Glyceraldehyde-3-phosphate dehydrogenase, pseudogene 1 (Gapdh-ps1) in Rattus norvegicus

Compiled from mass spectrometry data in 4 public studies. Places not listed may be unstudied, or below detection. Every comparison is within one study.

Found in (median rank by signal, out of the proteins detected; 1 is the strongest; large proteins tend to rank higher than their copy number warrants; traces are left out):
• INS-1E cells; #8 of 10000 (1 study)
• bone marrow mesenchymal stromal cells; #90 of 7300 (1 study)
• PC12 cells; #250 of 3900 (1 study)
• NR8383 cells; #1700 of 6000 (1 study)

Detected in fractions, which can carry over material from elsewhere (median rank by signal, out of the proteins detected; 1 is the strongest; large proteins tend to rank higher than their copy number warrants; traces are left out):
• INS-1E cells, cytoplasm; #5 of 6800 (1 study)
• INS-1E cells, membranes; #550 of 9300 (1 study)
• INS-1E cells, nucleus; #620 of 9300 (1 study)

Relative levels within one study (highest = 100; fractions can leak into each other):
• fractions of INS-1E cells: cytoplasm 100, whole 22, nucleus 1, membranes 1

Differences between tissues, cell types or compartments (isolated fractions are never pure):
• Rattus norvegicus INS-1E cells | cytoplasm vs total lysate | 3.4-fold higher (n=3)
• Rattus norvegicus INS-1E cells | membrane fraction vs total lysate | 31-fold lower (n=3)
• Rattus norvegicus INS-1E cells | nucleus vs total lysate | 20-fold lower (n=3)